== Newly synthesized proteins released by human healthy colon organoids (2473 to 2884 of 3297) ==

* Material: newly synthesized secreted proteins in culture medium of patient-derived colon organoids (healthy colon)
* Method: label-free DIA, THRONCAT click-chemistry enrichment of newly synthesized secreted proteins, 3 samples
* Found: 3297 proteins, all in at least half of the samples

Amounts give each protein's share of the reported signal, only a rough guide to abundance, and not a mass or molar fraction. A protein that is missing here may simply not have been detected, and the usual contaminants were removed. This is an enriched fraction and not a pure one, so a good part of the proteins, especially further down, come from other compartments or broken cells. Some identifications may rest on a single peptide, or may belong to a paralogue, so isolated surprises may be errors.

rank,gene,accession,protein name,amount (ppm)
2473,PCOLCE2,Q9UKZ9,Procollagen C-endopeptidase enhancer 2,6.9
2474,MCTS1,Q9ULC4,Malignant T-cell-amplified sequence 1,6.9
2475,SAE1,Q9UBE0,SUMO-activating enzyme subunit 1,6.9
2476,GALNS,P34059,N-acetylgalactosamine-6-sulfatase,6.9
2477,SNRPG,P62308,Small nuclear ribonucleoprotein G,6.9
2478,SON,P18583,Protein SON,6.9
2479,RAB35,Q15286,Ras-related protein Rab-35,6.9
2480,SNX1,Q13596,Sorting nexin-1,6.9
2481,NDUFA5,Q16718,NADH dehydrogenase [ubiquinone] 1 alpha subcomplex subunit 5,6.8
2482,CYB5R3,P00387,NADH-cytochrome b5 reductase 3,6.8
2483,ARPP19,P56211,cAMP-regulated phosphoprotein 19,6.8
2484,SUPT16H,Q9Y5B9,FACT complex subunit SPT16,6.8
2485,OCIAD1,Q9NX40,OCIA domain-containing protein 1,6.7
2486,ATP6V0D1,P61421,V-type proton ATPase subunit d 1,6.7
2487,ERO1A.1,ERO1A.1,,6.7
2488,HEBP1,Q9NRV9,Heme-binding protein 1,6.7
2489,NDUFS6,O75380,"NADH dehydrogenase [ubiquinone] iron-sulfur protein 6, mitochondrial",6.7
2490,ZNF382,Q96SR6,Zinc finger protein 382,6.7
2491,PGP,A6NDG6,Glycerol-3-phosphate phosphatase,6.7
2492,SEPTIN7,Q16181,Septin-7,6.7
2493,CBX1,P83916,Chromobox protein homolog 1,6.7
2494,FAM20B,O75063,Glycosaminoglycan xylosylkinase,6.7
2495,CTPS1,P17812,CTP synthase 1,6.7
2496,GTF2F2,P13984,General transcription factor IIF subunit 2,6.7
2497,MACF1.1,MACF1.1,,6.6
2498,FIP1L1,Q6UN15,Pre-mRNA 3'-end-processing factor FIP1,6.6
2499,NUDCD1,Q96RS6,NudC domain-containing protein 1,6.6
2500,IL17C,Q9P0M4,Interleukin-17C,6.6
2501,CSNK1D,P48730,Casein kinase I isoform delta,6.6
2502,APIP,Q96GX9,Methylthioribulose-1-phosphate dehydratase,6.6
2503,ADGRL1,O94910,Adhesion G protein-coupled receptor L1,6.6
2504,EPS15,P42566,Epidermal growth factor receptor substrate 15,6.6
2505,ZFPL1,O95159,Zinc finger protein-like 1,6.6
2506,TAB1,Q15750,TGF-beta-activated kinase 1 and MAP3K7-binding protein 1,6.6
2507,C6orf15,Q6UXA7,Uncharacterized protein C6orf15,6.6
2508,ALDH3A1.1,ALDH3A1.1,,6.6
2509,WAC,Q9BTA9,WW domain-containing adapter protein with coiled-coil,6.5
2510,ANOS1,P23352,Anosmin-1,6.5
2511,SNRPA.1,SNRPA.1,,6.5
2512,CDC73,Q6P1J9,Parafibromin,6.5
2513,SLC25A4,P12235,ADP/ATP translocase 1,6.5
2514,IK,Q13123,Protein Red,6.5
2515,LSM14A,Q8ND56,Protein LSM14 homolog A,6.5
2516,EIF2B1,Q14232,Translation initiation factor eIF2B subunit alpha,6.4
2517,PLXNA1,Q9UIW2,Plexin-A1,6.4
2518,ENPP4,Q9Y6X5,Bis(5'-adenosyl)-triphosphatase ENPP4,6.4
2519,HS3ST1,O14792,Heparan sulfate glucosamine 3-O-sulfotransferase 1,6.4
2520,MDP1,Q86V88,Magnesium-dependent phosphatase 1,6.4
2521,NDRG3,Q9UGV2,Protein NDRG3,6.4
2522,JAG2,Q9Y219,Protein jagged-2,6.4
2523,SELENOH,Q8IZQ5,Selenoprotein H,6.4
2524,POR,P16435,NADPH--cytochrome P450 reductase,6.4
2525,MCM2,P49736,DNA replication licensing factor MCM2,6.4
2526,CHMP4A,Q9BY43,Charged multivesicular body protein 4a,6.4
2527,FUT3.2,FUT3.2,,6.4
2528,UBLCP1,Q8WVY7,Ubiquitin-like domain-containing CTD phosphatase 1,6.3
2529,MAP2,P11137,Microtubule-associated protein 2,6.3
2530,TWF1.1,TWF1.1,,6.3
2531,NPTX1,Q15818,Neuronal pentraxin-1,6.3
2532,RPRD1B,Q9NQG5,Regulation of nuclear pre-mRNA domain-containing protein 1B,6.3
2533,UAP1,Q16222,UDP-N-acetylhexosamine pyrophosphorylase,6.3
2534,ERLEC1,Q96DZ1,Endoplasmic reticulum lectin 1,6.3
2535,DCTN6,O00399,Dynactin subunit 6,6.3
2536,TNIK,Q9UKE5,TRAF2 and NCK-interacting protein kinase,6.3
2537,RCN3,Q96D15,Reticulocalbin-3,6.3
2538,SNX9,Q9Y5X1,Sorting nexin-9,6.2
2539,HADH,Q16836,"Hydroxyacyl-coenzyme A dehydrogenase, mitochondrial",6.2
2540,HDHD3,Q9BSH5,Haloacid dehalogenase-like hydrolase domain-containing protein 3,6.2
2541,NT5C2,P49902,Cytosolic purine 5'-nucleotidase,6.2
2542,AMPD2,Q01433,AMP deaminase 2,6.2
2543,EXOSC2,Q13868,Exosome complex component RRP4,6.2
2544,SEPTIN8,Q92599,Septin-8,6.2
2545,TM9SF2,Q99805,Transmembrane 9 superfamily member 2,6.2
2546,UBQLN2,Q9UHD9,Ubiquilin-2,6.2
2547,LSAMP,Q13449,Limbic system-associated membrane protein,6.1
2548,ERAP2,Q6P179,Endoplasmic reticulum aminopeptidase 2,6.1
2549,LRSAM1,Q6UWE0,E3 ubiquitin-protein ligase LRSAM1,6.1
2550,CPPED1,Q9BRF8,Serine/threonine-protein phosphatase CPPED1,6.1
2551,COPS7A,Q9UBW8,COP9 signalosome complex subunit 7a,6.1
2552,PTPRS,Q13332,Receptor-type tyrosine-protein phosphatase S,6.1
2553,COMT,P21964,Catechol O-methyltransferase,6.1
2554,SNX6,Q9UNH7,Sorting nexin-6,6.1
2555,AMIGO2,Q86SJ2,Amphoterin-induced protein 2,6
2556,TMEM205,Q6UW68,Transmembrane protein 205,6
2557,CXCL5,P42830,C-X-C motif chemokine 5,6
2558,SPTBN2,O15020,"Spectrin beta chain, non-erythrocytic 2",6
2559,EIF3M,Q7L2H7,Eukaryotic translation initiation factor 3 subunit M,6
2560,ZNF622,Q969S3,Cytoplasmic 60S subunit biogenesis factor ZNF622,6
2561,ECPAS,Q5VYK3,Proteasome adapter and scaffold protein ECM29,6
2562,DNM2.1,DNM2.1,,6
2563,SMAD4,Q13485,Mothers against decapentaplegic homolog 4,6
2564,POLR2E,P19388,"DNA-directed RNA polymerases I, II, and III subunit RPABC1",6
2565,NUDT3.1,NUDT3.1,,5.9
2566,VAMP7,P51809,Vesicle-associated membrane protein 7,5.9
2567,CRYBG1,Q9Y4K1,Beta/gamma crystallin domain-containing protein 1,5.9
2568,GAN,Q9H2C0,Gigaxonin,5.9
2569,EPHX2,P34913,Bifunctional epoxide hydrolase 2,5.9
2570,SEMA5A,Q13591,Semaphorin-5A,5.9
2571,GALNT2.2,GALNT2.2,,5.9
2572,UBR4,Q5T4S7,E3 ubiquitin-protein ligase UBR4,5.9
2573,GTF2F1,P35269,General transcription factor IIF subunit 1,5.8
2574,TSKU,Q8WUA8,Tsukushi,5.8
2575,AOC2,O75106,Amine oxidase [copper-containing] 2,5.8
2576,PPM1L,Q5SGD2,Protein phosphatase 1L,5.8
2577,SYAP1,Q96A49,Synapse-associated protein 1,5.8
2578,EPX.1,EPX.1,,5.8
2579,RPIA,P49247,Ribose-5-phosphate isomerase,5.8
2580,MAP1S,Q66K74,Microtubule-associated protein 1S,5.7
2581,IPO9,Q96P70,Importin-9,5.7
2582,LY75,O60449,Lymphocyte antigen 75,5.7
2583,MARS1,P56192,"Methionine--tRNA ligase, cytoplasmic",5.7
2584,IFT25,Q9Y547,Intraflagellar transport protein 25 homolog,5.7
2585,DNAJB1.1,DNAJB1.1,,5.7
2586,MIA3,Q5JRA6,Transport and Golgi organization protein 1 homolog,5.7
2587,SPRING1,Q9H741,SREBP regulating gene protein,5.7
2588,GPC4,O75487,Glypican-4,5.7
2589,TNFRSF10B,O14763,Tumor necrosis factor receptor superfamily member 10B,5.7
2590,PPP1CC,P36873,Serine/threonine-protein phosphatase PP1-gamma catalytic subunit,5.6
2591,LAMC1.1,LAMC1.1,,5.6
2592,AP2A2,O94973,AP-2 complex subunit alpha-2,5.6
2593,ELAC2,Q9BQ52,Zinc phosphodiesterase ELAC protein 2,5.6
2594,PSMC6,P62333,26S proteasome regulatory subunit 10B,5.6
2595,B4GALT3,O60512,"Beta-1,4-galactosyltransferase 3",5.6
2596,COL4A1,P02462,Collagen alpha-1(IV) chain,5.6
2597,LAMA2,P24043,Laminin subunit alpha-2,5.6
2598,RPL38,P63173,Large ribosomal subunit protein eL38,5.6
2599,PLA2G7,Q13093,Platelet-activating factor acetylhydrolase,5.6
2600,COPS8,Q99627,COP9 signalosome complex subunit 8,5.5
2601,DNAJA1,P31689,DnaJ homolog subfamily A member 1,5.5
2602,FAHD2A.1,FAHD2A.1,,5.5
2603,STIM1,Q13586,Stromal interaction molecule 1,5.5
2604,ROR1,Q01973,Inactive tyrosine-protein kinase transmembrane receptor ROR1,5.5
2605,ADAMTS1.1,ADAMTS1.1,,5.5
2606,TNS4,Q8IZW8,Tensin-4,5.5
2607,CWF19L1,Q69YN2,CWF19-like protein 1,5.5
2608,GALK1,P51570,Galactokinase,5.5
2609,KRAS,P01116,GTPase KRas,5.5
2610,GUSB,P08236,Beta-glucuronidase,5.5
2611,PAPOLA.1,PAPOLA.1,,5.5
2612,RAB5B,P61020,Ras-related protein Rab-5B,5.5
2613,TM9SF3,Q9HD45,Transmembrane 9 superfamily member 3,5.4
2614,PSMC5,P62195,26S proteasome regulatory subunit 8,5.4
2615,EIF4G2,P78344,Eukaryotic translation initiation factor 4 gamma 2,5.4
2616,FGFR1,P11362,Fibroblast growth factor receptor 1,5.4
2617,DNAJC3,Q13217,DnaJ homolog subfamily C member 3,5.4
2618,TLE1,Q04724,Transducin-like enhancer protein 1,5.4
2619,TLE1.1,TLE1.1,,5.4
2620,WDR5,P61964,WD repeat-containing protein 5,5.3
2621,HPSE,Q9Y251,Heparanase,5.3
2622,VPS37B,Q9H9H4,Vacuolar protein sorting-associated protein 37B,5.3
2623,EXOSC7,Q15024,Exosome complex component RRP42,5.3
2624,BCL2L1,Q07817,Bcl-2-like protein 1,5.3
2625,ARL2BP,Q9Y2Y0,ADP-ribosylation factor-like protein 2-binding protein,5.3
2626,RABGGTA,Q92696,Geranylgeranyl transferase type-2 subunit alpha,5.3
2627,ANXA11.1,ANXA11.1,,5.3
2628,PAK1.1,PAK1.1,,5.2
2629,GMPR.1,GMPR.1,,5.2
2630,CXCL6,P80162,C-X-C motif chemokine 6,5.2
2631,NHLRC2,Q8NBF2,NHL repeat-containing protein 2,5.2
2632,GNG12,Q9UBI6,Guanine nucleotide-binding protein G(I)/G(S)/G(O) subunit gamma-12,5.2
2633,SNX12.1,SNX12.1,,5.2
2634,CCK,P06307,Cholecystokinin,5.2
2635,EEF1B2.1,EEF1B2.1,,5.2
2636,RBM22,Q9NW64,Pre-mRNA-splicing factor RBM22,5.2
2637,PF4,P02776,Platelet factor 4,5.2
2638,QNG1,Q5T6V5,Queuosine 5'-phosphate N-glycosylase/hydrolase,5.2
2639,NECAP1,Q8NC96,Adaptin ear-binding coat-associated protein 1,5.1
2640,NRBP1,Q9UHY1,Nuclear receptor-binding protein,5.1
2641,NUP214,P35658,Nuclear pore complex protein Nup214,5.1
2642,PSMD7,P51665,26S proteasome non-ATPase regulatory subunit 7,5.1
2643,ARFGAP1,Q8N6T3,ADP-ribosylation factor GTPase-activating protein 1,5.1
2644,GCLM,P48507,Glutamate--cysteine ligase regulatory subunit,5.1
2645,LCMT1,Q9UIC8,Leucine carboxyl methyltransferase 1,5.1
2646,SULT1A1,P50225,Sulfotransferase 1A1,5.1
2647,CHTOP,Q9Y3Y2,Chromatin target of PRMT1 protein,5.1
2648,SNCA,P37840,Alpha-synuclein,5.1
2649,DLG1,Q12959,Disks large homolog 1,5.1
2650,VAMP2,P63027,Vesicle-associated membrane protein 2,5.1
2651,RPUSD2,Q8IZ73,Pseudouridylate synthase RPUSD2,5.1
2652,VASP,P50552,Vasodilator-stimulated phosphoprotein,5
2653,DUSP23,Q9BVJ7,Dual specificity protein phosphatase 23,5
2654,DR1,Q01658,Protein Dr1,5
2655,PSMC4,P43686,26S proteasome regulatory subunit 6B,5
2656,PFKM,P08237,"ATP-dependent 6-phosphofructokinase, muscle type",5
2657,SEPHS2,Q99611,"Selenide, water dikinase 2",5
2658,TNFRSF6B,O95407,Tumor necrosis factor receptor superfamily member 6B,4.9
2659,ATP6V0A1,Q93050,V-type proton ATPase 116 kDa subunit a 1,4.9
2660,CHMP2A,O43633,Charged multivesicular body protein 2a,4.9
2661,PLCB3,Q01970,"1-phosphatidylinositol 4,5-bisphosphate phosphodiesterase beta-3",4.9
2662,PSMD5,Q16401,26S proteasome non-ATPase regulatory subunit 5,4.9
2663,PLPBP,O94903,Pyridoxal phosphate homeostasis protein,4.9
2664,KPNA4,O00629,Importin subunit alpha-3,4.9
2665,BSDC1,Q9NW68,BSD domain-containing protein 1,4.9
2666,IPO5.1,IPO5.1,,4.9
2667,GNPDA1.1,GNPDA1.1,,4.9
2668,TTC1,Q99614,Tetratricopeptide repeat protein 1,4.9
2669,IDS,P22304,Iduronate 2-sulfatase,4.8
2670,ANGPTL4,Q9BY76,Angiopoietin-related protein 4,4.8
2671,DYNLT1,P63172,Dynein light chain Tctex-type 1,4.8
2672,RAB8A,P61006,Ras-related protein Rab-8A,4.8
2673,PARD6B.1,PARD6B.1,,4.8
2674,DPCD,Q9BVM2,Protein DPCD,4.8
2675,EPB41L1,Q9H4G0,Band 4.1-like protein 1,4.8
2676,MYL1,P05976,"Myosin light chain 1/3, skeletal muscle isoform",4.8
2677,CLDN3.1,CLDN3.1,,4.8
2678,MMP2,P08253,72 kDa type IV collagenase,4.8
2679,RRM1,P23921,Ribonucleoside-diphosphate reductase large subunit,4.8
2680,LRP11,Q86VZ4,Low-density lipoprotein receptor-related protein 11,4.8
2681,GTF2I,P78347,General transcription factor II-I,4.8
2682,RPL36,Q9Y3U8,Large ribosomal subunit protein eL36,4.8
2683,LIPH,Q8WWY8,Lipase member H,4.8
2684,MUC3A,Q02505,Mucin-3A,4.7
2685,DNAJC2,Q99543,DnaJ homolog subfamily C member 2,4.7
2686,TP53BP1,Q12888,TP53-binding protein 1,4.7
2687,LAMTOR1,Q6IAA8,Ragulator complex protein LAMTOR1,4.7
2688,RBM26.1,RBM26.1,,4.7
2689,DNAJC10,Q8IXB1,DnaJ homolog subfamily C member 10,4.7
2690,HMGN2.1,HMGN2.1,,4.7
2691,CPQ,Q9Y646,Carboxypeptidase Q,4.7
2692,SCARB1,Q8WTV0,Scavenger receptor class B member 1,4.7
2693,MLF2,Q15773,Myeloid leukemia factor 2,4.7
2694,IL13RA1,P78552,Interleukin-13 receptor subunit alpha-1,4.6
2695,MYH1.28,MYH1.28,,4.6
2696,KLK14,Q9P0G3,Kallikrein-14,4.6
2697,NUCB1.1,NUCB1.1,,4.6
2698,CGGBP1,Q9UFW8,CGG triplet repeat-binding protein 1,4.6
2699,SRSF11,Q05519,Serine/arginine-rich splicing factor 11,4.6
2700,MAGT1,Q9H0U3,Dolichyl-diphosphooligosaccharide--protein glycosyltransferase subunit MAGT1,4.6
2701,EIF1AD,Q8N9N8,Probable RNA-binding protein EIF1AD,4.6
2702,BDH2,Q9BUT1,Dehydrogenase/reductase SDR family member 6,4.6
2703,CD2BP2,O95400,CD2 antigen cytoplasmic tail-binding protein 2,4.5
2704,LNPEP,Q9UIQ6,Leucyl-cystinyl aminopeptidase,4.5
2705,DLAT,P10515,"Dihydrolipoyllysine-residue acetyltransferase component of pyruvate dehydrogenase complex, mitochondrial",4.5
2706,ATP6V1C1,P21283,V-type proton ATPase subunit C 1,4.5
2707,NUSAP1,Q9BXS6,Nucleolar and spindle-associated protein 1,4.5
2708,MRPL49,Q13405,Large ribosomal subunit protein mL49,4.5
2709,DDX46,Q7L014,Probable ATP-dependent RNA helicase DDX46,4.5
2710,UBL7,Q96S82,Ubiquitin-like protein 7,4.5
2711,TMC5,Q6UXY8,Transmembrane channel-like protein 5,4.5
2712,EXTL2,Q9UBQ6,Exostosin-like 2,4.4
2713,ROR1.1,ROR1.1,,4.4
2714,DENR,O43583,Density-regulated protein,4.4
2715,WASF2,Q9Y6W5,Actin-binding protein WASF2,4.4
2716,PEX19,P40855,Peroxisomal biogenesis factor 19,4.4
2717,SMYD5,Q6GMV2,Protein-lysine N-trimethyltransferase SMYD5,4.4
2718,EPHX1,P07099,Epoxide hydrolase 1,4.4
2719,MEMO1,Q9Y316,Protein MEMO1,4.4
2720,POLR2G,P62487,DNA-directed RNA polymerase II subunit RPB7,4.4
2721,KCTD12,Q96CX2,BTB/POZ domain-containing protein KCTD12,4.4
2722,SRC,P12931,Proto-oncogene tyrosine-protein kinase Src,4.4
2723,NECAP2,Q9NVZ3,Adaptin ear-binding coat-associated protein 2,4.4
2724,TMED2,Q15363,Transmembrane emp24 domain-containing protein 2,4.4
2725,NME3,Q13232,Nucleoside diphosphate kinase 3,4.3
2726,LARP4,Q71RC2,La-related protein 4,4.3
2727,TUFT1,Q9NNX1,Tuftelin,4.3
2728,PSMD3,O43242,26S proteasome non-ATPase regulatory subunit 3,4.3
2729,FAM25A,B3EWG3,Protein FAM25A,4.3
2730,UXS1,Q8NBZ7,UDP-glucuronic acid decarboxylase 1,4.3
2731,WASHC4,Q2M389,WASH complex subunit 4,4.3
2732,FREM2,Q5SZK8,FRAS1-related extracellular matrix protein 2,4.2
2733,ANKHD1,Q8IWZ3,Ankyrin repeat and KH domain-containing protein 1,4.2
2734,LTBP3,Q9NS15,Latent-transforming growth factor beta-binding protein 3,4.2
2735,CLUH.1,CLUH.1,,4.2
2736,TMED3,Q9Y3Q3,Transmembrane emp24 domain-containing protein 3,4.2
2737,BIN1,O00499,Myc box-dependent-interacting protein 1,4.2
2738,VPS26B,Q4G0F5,Vacuolar protein sorting-associated protein 26B,4.2
2739,SART1,O43290,U4/U6.U5 tri-snRNP-associated protein 1,4.2
2740,GPD1L,Q8N335,Glycerol-3-phosphate dehydrogenase 1-like protein,4.2
2741,MAPK8IP3,Q9UPT6,C-Jun-amino-terminal kinase-interacting protein 3,4.2
2742,MGAT4B,Q9UQ53,"Alpha-1,3-mannosyl-glycoprotein 4-beta-N-acetylglucosaminyltransferase B",4.2
2743,CSRP2,Q16527,Cysteine and glycine-rich protein 2,4.1
2744,SEMA4G,Q9NTN9,Semaphorin-4G,4.1
2745,MOB4,Q9Y3A3,MOB-like protein phocein,4.1
2746,UCHL5,Q9Y5K5,Ubiquitin carboxyl-terminal hydrolase isozyme L5,4.1
2747,MAP2K1.1,MAP2K1.1,,4.1
2748,CAB39.1,CAB39.1,,4.1
2749,XYLT2,Q9H1B5,Xylosyltransferase 2,4.1
2750,UNC45A,Q9H3U1,Protein unc-45 homolog A,4.1
2751,PDLIM7,Q9NR12,PDZ and LIM domain protein 7,4.1
2752,RBBP5,Q15291,Retinoblastoma-binding protein 5,4.1
2753,GALNT3.1,GALNT3.1,,4.1
2754,H1-1,Q02539,Histone H1.1,4.1
2755,BCAR1,P56945,Breast cancer anti-estrogen resistance protein 1,4.1
2756,TBC1D15,Q8TC07,TBC1 domain family member 15,4.1
2757,CCDC80,Q76M96,Coiled-coil domain-containing protein 80,4.1
2758,AHNAK2,Q8IVF2,Protein AHNAK2,4
2759,UBA6,A0AVT1,Ubiquitin-like modifier-activating enzyme 6,4
2760,GALNT3,Q14435,Polypeptide N-acetylgalactosaminyltransferase 3,4
2761,ABI1,Q8IZP0,Abl interactor 1,4
2762,ANXA9,O76027,Annexin A9,4
2763,CLSTN1.1,CLSTN1.1,,4
2764,PRRC2A,P48634,Protein PRRC2A,4
2765,PYM1,Q9BRP8,Partner of Y14 and mago,4
2766,SRSF4.1,SRSF4.1,,4
2767,PRPF4,O43172,U4/U6 small nuclear ribonucleoprotein Prp4,4
2768,PAPLN,O95428,Papilin,4
2769,EPN2,O95208,Epsin-2,3.9
2770,NTN4,Q9HB63,Netrin-4,3.9
2771,NDUFV1,P49821,"NADH dehydrogenase [ubiquinone] flavoprotein 1, mitochondrial",3.9
2772,TMEM33,P57088,Transmembrane protein 33,3.9
2773,CRISPLD1,Q9H336,Cysteine-rich secretory protein LCCL domain-containing 1,3.9
2774,SMPDL3B,Q92485,Acid sphingomyelinase-like phosphodiesterase 3b,3.9
2775,TPP2,P29144,Tripeptidyl-peptidase 2,3.9
2776,CTBP1.1,CTBP1.1,,3.9
2777,DLG1.3,DLG1.3,,3.9
2778,DPM3,Q9P2X0,Dolichol-phosphate mannosyltransferase subunit 3,3.9
2779,ITPA,Q9BY32,Inosine triphosphate pyrophosphatase,3.9
2780,DYNC1LI1,Q9Y6G9,Cytoplasmic dynein 1 light intermediate chain 1,3.9
2781,MYH1.4,MYH1.4,,3.9
2782,TIMM8A,O60220,Mitochondrial import inner membrane translocase subunit Tim8 A,3.9
2783,LRP6,O75581,Low-density lipoprotein receptor-related protein 6,3.9
2784,BTN1A1,Q13410,Butyrophilin subfamily 1 member A1,3.8
2785,PLCXD1,Q9NUJ7,PI-PLC X domain-containing protein 1,3.8
2786,GFPT1.1,GFPT1.1,,3.8
2787,SEC16A,O15027,Protein transport protein Sec16A,3.8
2788,MMP14.1,MMP14.1,,3.8
2789,PLEKHA6,Q9Y2H5,Pleckstrin homology domain-containing family A member 6,3.8
2790,AASDHPPT,Q9NRN7,L-aminoadipate-semialdehyde dehydrogenase-phosphopantetheinyl transferase,3.8
2791,ATP1A1,P05023,Sodium/potassium-transporting ATPase subunit alpha-1,3.8
2792,YME1L1,Q96TA2,ATP-dependent zinc metalloprotease YME1L1,3.8
2793,MDC1,Q14676,Mediator of DNA damage checkpoint protein 1,3.7
2794,LARP4B,Q92615,La-related protein 4B,3.7
2795,MGAT2,Q10469,"Alpha-1,6-mannosyl-glycoprotein 2-beta-N-acetylglucosaminyltransferase",3.7
2796,MYO18A,MYO18A,,3.7
2797,SMTN,P53814,Smoothelin,3.7
2798,MYBBP1A,Q9BQG0,Myb-binding protein 1A,3.7
2799,PTGES,O14684,Prostaglandin E synthase,3.7
2800,SAFB2,Q14151,Scaffold attachment factor B2,3.7
2801,PIN1,Q13526,Peptidyl-prolyl cis-trans isomerase NIMA-interacting 1,3.7
2802,TOM1L2,Q6ZVM7,TOM1-like protein 2,3.7
2803,AP2A1.1,AP2A1.1,,3.7
2804,EGFR,P00533,Epidermal growth factor receptor,3.7
2805,NECTIN3,Q9NQS3,Nectin-3,3.7
2806,TACC2,O95359,Transforming acidic coiled-coil-containing protein 2,3.6
2807,MYCBP,Q99417,c-Myc-binding protein,3.6
2808,UNC119,Q13432,Protein unc-119 homolog A,3.6
2809,GLYR1,Q49A26,Cytokine-like nuclear factor N-PAC,3.6
2810,PUS7,Q96PZ0,Pseudouridylate synthase 7 homolog,3.6
2811,CORO1C.1,CORO1C.1,,3.6
2812,ACAN,P16112,Aggrecan core protein,3.6
2813,FUBP3,Q96I24,Far upstream element-binding protein 3,3.6
2814,BHMT,Q93088,Betaine--homocysteine S-methyltransferase 1,3.6
2815,CUL2,Q13617,Cullin-2,3.6
2816,RABGGTB,P53611,Geranylgeranyl transferase type-2 subunit beta,3.6
2817,PDIA5,Q14554,Protein disulfide-isomerase A5,3.6
2818,TOM1,O60784,Target of Myb1 membrane trafficking protein,3.5
2819,LYPD3,O95274,Ly6/PLAUR domain-containing protein 3,3.5
2820,WASHC2A,Q641Q2,WASH complex subunit 2A,3.5
2821,TRIR,Q9BQ61,Telomerase RNA component interacting RNase,3.5
2822,CPSF7,Q8N684,Cleavage and polyadenylation specificity factor subunit 7,3.5
2823,FBL,P22087,rRNA 2'-O-methyltransferase fibrillarin,3.5
2824,SLC39A6,Q13433,Zinc transporter ZIP6,3.5
2825,AFG2A,Q8NB90,ATPase family gene 2 protein homolog A,3.5
2826,EPDR1,Q9UM22,Mammalian ependymin-related protein 1,3.5
2827,TFR2,Q9UP52,Transferrin receptor protein 2,3.5
2828,SCARB2,Q14108,Lysosome membrane protein 2,3.5
2829,ST3GAL4,Q11206,"CMP-N-acetylneuraminate-beta-galactosamide-alpha-2,3-sialyltransferase 4",3.5
2830,GGA1,Q9UJY5,ADP-ribosylation factor-binding protein GGA1,3.5
2831,TP53I3,Q53FA7,Quinone oxidoreductase PIG3,3.5
2832,VLDLR,P98155,Very low-density lipoprotein receptor,3.5
2833,CC2D1A,Q6P1N0,Coiled-coil and C2 domain-containing protein 1A,3.4
2834,C2,P06681,Complement C2,3.4
2835,RAP2A,P10114,Ras-related protein Rap-2a,3.4
2836,GGT1,P19440,Glutathione hydrolase 1 proenzyme,3.4
2837,ARPIN,Q7Z6K5,Arpin,3.4
2838,GALNT12,Q8IXK2,Polypeptide N-acetylgalactosaminyltransferase 12,3.4
2839,RHOB,P62745,Rho-related GTP-binding protein RhoB,3.4
2840,MYO1B,O43795,Unconventional myosin-Ib,3.4
2841,FAM98A,Q8NCA5,Protein FAM98A,3.4
2842,VARS1,P26640,Valine--tRNA ligase,3.4
2843,CLUH,O75153,Clustered mitochondria protein homolog,3.4
2844,GMFB,P60983,Glia maturation factor beta,3.4
2845,APCDD1,Q8J025,Protein APCDD1,3.4
2846,SNAP29,O95721,Synaptosomal-associated protein 29,3.4
2847,KLK8,O60259,Kallikrein-8,3.3
2848,LRP4,O75096,Low-density lipoprotein receptor-related protein 4,3.3
2849,RWDD1,Q9H446,RWD domain-containing protein 1,3.3
2850,GMPPB,Q9Y5P6,Mannose-1-phosphate guanylyltransferase catalytic subunit beta,3.3
2851,HACD3,Q9P035,Very-long-chain (3R)-3-hydroxyacyl-CoA dehydratase 3,3.3
2852,PTK2,Q05397,Focal adhesion kinase 1,3.3
2853,XXYLT1,Q8NBI6,Xyloside xylosyltransferase 1,3.3
2854,ABHD14A,Q9BUJ0,Protein ABHD14A,3.3
2855,PODXL2,Q9NZ53,Podocalyxin-like protein 2,3.3
2856,DPT,Q07507,Dermatopontin,3.2
2857,LARP1.1,LARP1.1,,3.2
2858,HIKESHI,Q53FT3,Protein Hikeshi,3.2
2859,ACBD5,Q5T8D3,Acyl-CoA-binding domain-containing protein 5,3.2
2860,PADI1,Q9ULC6,Protein-arginine deiminase type-1,3.2
2861,HLA-F,P30511,"HLA class I histocompatibility antigen, alpha chain F",3.2
2862,CST7,O76096,Cystatin-F,3.2
2863,DNAJB9,Q9UBS3,DnaJ homolog subfamily B member 9,3.2
2864,LIN7C,Q9NUP9,Protein lin-7 homolog C,3.2
2865,PSMG2,Q969U7,Proteasome assembly chaperone 2,3.2
2866,FGFR3,P22607,Fibroblast growth factor receptor 3,3.2
2867,NSDHL,Q15738,"Sterol-4-alpha-carboxylate 3-dehydrogenase, decarboxylating",3.2
2868,STRN3,Q13033,Striatin-3,3.2
2869,BMP2,P12643,Bone morphogenetic protein 2,3.2
2870,EHD1.1,EHD1.1,,3.2
2871,FBN1,P35555,Fibrillin-1,3.2
2872,RAP1GDS1,P52306,Rap1 GTPase-GDP dissociation stimulator 1,3.2
2873,KIF5A,Q12840,Kinesin heavy chain isoform 5A,3.2
2874,FLII,Q13045,Protein flightless-1 homolog,3.2
2875,PDCD4,Q53EL6,Programmed cell death protein 4,3.2
2876,TMEM45B,Q96B21,Transmembrane protein 45B,3.2
2877,PYCR3,Q53H96,Pyrroline-5-carboxylate reductase 3,3.2
2878,RPS23,P62266,Small ribosomal subunit protein uS12,3.1
2879,SMPD1,P17405,Sphingomyelin phosphodiesterase,3.1
2880,HSD17B8,Q92506,(3R)-3-hydroxyacyl-CoA dehydrogenase,3.1
2881,APPL2,Q8NEU8,DCC-interacting protein 13-beta,3.1
2882,HOOK1,Q9UJC3,Protein Hook homolog 1,3.1
2883,COMP.1,COMP.1,,3.1
2884,B3GNT2,Q9NY97,"N-acetyllactosaminide beta-1,3-N-acetylglucosaminyltransferase 2",3.1